# Junctophilin-2 (Jph2), Mus musculus

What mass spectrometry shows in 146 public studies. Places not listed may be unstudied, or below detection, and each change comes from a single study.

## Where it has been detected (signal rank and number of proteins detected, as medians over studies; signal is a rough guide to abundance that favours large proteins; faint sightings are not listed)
  quadriceps muscle	#220 of 3100 (3 studies, 170 to 350)
  extensor digitorum longus muscle	#280 of 3400 (2 studies, 200 to 360)
  muscle	#290 of 3500 (3 studies, 150 to 460)
  skeletal muscle fibers	#190 of 1500 (3 studies, 120 to 450)
  triceps brachii muscle	#230 of 2000 (1 study)
  rectus femoris muscle	#270 of 2700 (1 study)
  skeletal muscle	#330 of 3200 (16 studies, middle half 260 to 440)
  gastrocnemius muscle	#300 of 2700 (7 studies, 200 to 360)
  tibialis anterior muscle	#270 of 1900 (4 studies, 170 to 400)
  left ventricle	#550 of 4700 (6 studies, 450 to 1600)
  heart left ventricle	#500 of 2900 (7 studies, 190 to 1300)
  heart	#560 of 3400 (37 studies, middle half 440 to 640)
  thoracic aorta	#630 of 4400 (2 studies, 310 to 960)
  right ventricle	#670 of 4800 (4 studies, 480 to 1700)
  flexor digitorum brevis muscle	#400 of 1700 (1 study)
  left atrium	#720 of 5300 (2 studies, 710 to 740)
  diaphragm	#800 of 6100 (1 study)
  nucleus pulposus	#680 of 4300 (1 study)
  soleus muscle	#580 of 2700 (9 studies, middle half 380 to 840)
  heart infarct border zone	#600 of 2900 (1 study)
  aortic root	#560 of 2400 (1 study)
  right atrium	#870 of 5500 (2 studies)
  muscle-tendon junction	#710 of 3400 (1 study)
  intestinal smooth muscle	#450 of 960 (1 study)
  cardiomyocytes	#740 of 1800 (3 studies, 380 to 850)
  muscle stem cells	#1500 of 6900 (1 study)
  cardiac outflow tract	#1400 of 6200 (1 study)
  stomach	#1600 of 7700 (3 studies, 1500 to 2200)
  aorta	#1300 of 4400 (3 studies, 1000 to 1700)
  large intestine	#2100 of 7300 (1 study)
  tendon	#1500 of 3600 (1 study)
  superior mesenteric artery	#1300 of 2400 (1 study)
  colon	#2100 of 4800 (7 studies, 1000 to 6500)
  C2C12 myotubes	#1800 of 3700 (4 studies, 840 to 2300)
  primary myoblasts	#2200 of 5000 (2 studies, 1600 to 2800)
  intestine	#3000 of 7800 (2 studies, 2600 to 3300)
  lung fibroblasts	#3100 of 7100 (1 study)
  colon (Mus musculus with Citrobacter rodentium)	#2600 of 4700 (1 study)
  calvarial osteoblasts	#3000 of 4800 (1 study)
  cecum	#2800 of 4200 (1 study)
  lung	#3600 of 6800 (10 studies, middle half 3200 to 4100)
  embryonic fibroblasts	#4200 of 6800 (4 studies, 2100 to 4800)
  C2C12 cells	#4400 of 7200 (1 study)
  striatum	#4600 of 7800 (1 study)
  glomerulus	#4400 of 6300 (1 study)
  small intestine	#4700 of 6900 (1 study)
  spleen	#5600 of 8600 (3 studies, 4900 to 5700)

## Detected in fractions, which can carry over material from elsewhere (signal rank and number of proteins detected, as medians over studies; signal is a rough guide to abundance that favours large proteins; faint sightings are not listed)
  skeletal muscle, integral membranes	#100 of 1100 (1 study)
  skeletal muscle, soluble fraction	#260 of 3100 (1 study)
  heart, integral membranes	#200 of 1100 (1 study)
  heart, membranes	#400 of 3800 (2 studies, 280 to 510)
  heart left ventricle, soluble fraction	#450 of 3800 (1 study)
  urinary bladder, integral membranes	#360 of 1800 (1 study)
  skeletal muscle, insoluble fraction	#370 of 1800 (1 study)
  skeletal muscle, myofibrillar fraction	#290 of 1100 (1 study)
  gastrocnemius muscle, soluble fraction	#590 of 4300 (1 study)
  heart, decellularized extracellular matrix	#520 of 2600 (1 study)

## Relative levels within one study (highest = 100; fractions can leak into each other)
  left ventricle 100, right ventricle 97, left atrium 42, right atrium 37
  skeletal muscle 100, muscle-tendon junction 60, tendon 19
  skeletal muscle 100, heart 21, stomach 15, large intestine 10, down to lung 5
  sciatic nerve 100, paw skin 45, dorsal spinal cord 18

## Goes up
  ERK inhibitor (24 h) vs DMSO — primary myoblasts isolated from mouse gastrocnemius muscle and expanded in culture — 2.8× (n=3)

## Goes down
  angiotensin II infusion vs saline — aorta segments of adult male Apoe-/- mice — 1.6× (n=48)
  high-fat diet vs regular chow diet, 6 months — aorta of Ldlr-deficient mice — 2.9× (n=4)
  sorafenib vs DMSO — C2C12 mouse myotubes — 1.5× (n=3)
  DSS colitis day 80 vs healthy — decellularized extracellular matrix of colon from mice — 5.9× (n=5)
  day 3 vs day 0 of reprogramming, CYLD-deficient — mouse embryonic fibroblasts and early iPSC colonies during reprogramming with Yamanaka factors — 4× (n=3)
  COX10 knockout vs wild type — gastrocnemius muscle of adult male mice — 2.2× (n=3)
  Ssbp1 knockout vs control — ultrapure mitochondria isolated from hearts of 17-week-old mice — 2.4× (n=5)
  AAV wild-type Rbm20 vs PBS, in wild-type mice — hearts of mice — 1.4× (n=4)
  4 weeks vs 1 week of age — kidney of C57BL/6J mice — quantified only in 1 week (n=10)
  Pkp2 conditional knockout vs control — right ventricle of mice — 1.8× (n=5)

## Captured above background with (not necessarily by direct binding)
  neurofascin-155-TurboID proximity labelling vs no-TurboID control — streptavidin pull-downs from sternocleidomastoid muscle of biotin-injected mice — 17× (n=2)

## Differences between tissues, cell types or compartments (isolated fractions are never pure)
  crypt region (Paneth cell-enriched) vs smooth muscle — laser-capture microdissected regions of mouse small intestine — 23× lower (n=3)
  left atrium vs left ventricle — heart tissue of mice — 2.4× lower (n=3)
  lung vs liver, ZT10 — Mus musculus nuclear extract — quantified only in Lung ZT10 (n=3)
  right atrium vs right ventricle — heart tissue of mice — 2.7× lower (n=3)
  type IIb vs type I fibers — myosin-heavy-chain-immunolabeled, laser-microdissected skeletal muscle fibers from soleus and tibialis anterior of wild-type mice — 1.8× higher (n=15)
  tendon vs central muscle — soleus muscle of mice, dissected into parts — 5.2× lower (n=4)
  tendon vs muscle-tendon junction — soleus muscle of mice, dissected into parts — 3.3× lower (n=4)

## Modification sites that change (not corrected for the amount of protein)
  S462 phosphorylation (Q9ET78): human ULK1 re-expression vs vector control, both starved in HBSS — ULK1/ULK2 double knockout mouse embryonic fibroblasts — 5.9× lower (n=5)
  S479 phosphorylation (Q9ET78): ErbB2 knock-in with ERRα knockout vs wild type — hearts of 15-week-old male FVB mice — 1.7× lower (n=5)
  S504 phosphorylation (Q9ET78): enalapril and metoprolol vs saline, in sham-operated mice — left ventricle tissue of adult mice — 2.4× lower (n=6)
  T483 phosphorylation (Q9ET78): ErbB2 knock-in with ERRα knockout vs wild type — hearts of 15-week-old male FVB mice — 1.7× lower (n=5)